Title: Saccharomyces cerevisiae PIK1 (Phosphatidylinositol 4-kinase PIK1)

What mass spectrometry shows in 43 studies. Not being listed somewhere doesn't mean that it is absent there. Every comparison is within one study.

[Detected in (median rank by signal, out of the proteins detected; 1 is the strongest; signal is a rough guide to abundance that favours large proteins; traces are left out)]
- cultured cells: rank 1900 of 3700 (39 studies, middle half 1600 to 2300)

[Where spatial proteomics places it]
- cytosol (UniProt gives nucleus and Golgi): yeast cells

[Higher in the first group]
- Saccharomyces cerevisiae chemostat cultures at dilution rate 0.2 per hour | nitrogen limitation (C/N 50) vs carbon limitation | 1.4x (n=2)
- ymr1∆ inp53∆ mutant Saccharomyces cerevisiae cells | tryptophan-lacking vs tryptophan-containing medium, both in hydroxyurea | 2.8x (n=3)

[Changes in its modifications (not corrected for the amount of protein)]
- S10 phosphorylation (P39104): Saccharomyces cerevisiae cells grown in SD medium | 8 days of starvation vs exponential growth, both untreated | 2.4x lower (n=3)
- S10 phosphorylation (P39104): Saccharomyces cerevisiae cells grown in SD medium | heat shock vs exponential growth, both untreated | 2x lower (n=3)
- S232 phosphorylation (P39104): Saccharomyces cerevisiae cells grown in synthetic dextrose complete medium | rim15 deletion vs wild type, both treated with rapamycin for 1 h | 2.3x higher (n=3)
- S236 phosphorylation (P39104): Saccharomyces cerevisiae cells grown in synthetic dextrose complete medium | rim15 deletion vs wild type, both treated with rapamycin for 1 h | 2.3x higher (n=3)
- S236 phosphorylation (P39104): Saccharomyces cerevisiae BY4741 cells | starvation vs exponential growth | 2.7x lower (n=2)
- S379 phosphorylation (P39104): Saccharomyces cerevisiae BY4741 cells | starvation vs exponential growth | 6.3x lower (n=2)
- S396 phosphorylation (P39104): Saccharomyces cerevisiae wild-type cells grown in synthetic dextrose complete medium | nitrogen starvation vs exponential growth, wild type | 2x higher (n=6)
- S396 phosphorylation (P39104): Saccharomyces cerevisiae BY4741 cells | starvation vs exponential growth | 6.8x higher (n=2)
- S605 phosphorylation (P39104): Saccharomyces cerevisiae cells grown in synthetic dextrose complete medium | rim15 deletion vs wild type, both treated with rapamycin for 1 h | 5.8x lower (n=3)
- S605 phosphorylation (P39104): Saccharomyces cerevisiae cells grown in synthetic dextrose complete medium | rapamycin for 1 h vs untreated, in npr1 deletion cells | 1.7x higher (n=3)
- S605 phosphorylation (P39104): Saccharomyces cerevisiae cells grown in SD medium | PKA inhibitor vs untreated, under heat shock | 3.6x higher (n=3)
- T233 phosphorylation (P39104): Saccharomyces cerevisiae cells grown in synthetic dextrose complete medium | rapamycin for 1 h vs untreated, in npr1 deletion cells | 2.3x higher (n=3)
- T233 phosphorylation (P39104): Saccharomyces cerevisiae wild-type cells grown in synthetic dextrose complete medium | nitrogen starvation vs exponential growth, wild type | 2x higher (n=6)
- T388 phosphorylation (P39104): Saccharomyces cerevisiae wild-type cells grown in synthetic dextrose complete medium | nitrogen starvation vs exponential growth, wild type | 3.4x lower (n=6)
- T608 phosphorylation (P39104): Saccharomyces cerevisiae cells grown in synthetic dextrose complete medium | rim15 deletion vs wild type, both treated with rapamycin for 1 h | 6.5x lower (n=3)
- T608 phosphorylation (P39104): Saccharomyces cerevisiae cells grown in synthetic dextrose complete medium | rapamycin for 1 h vs untreated, in npr1 deletion cells | 1.7x higher (n=3)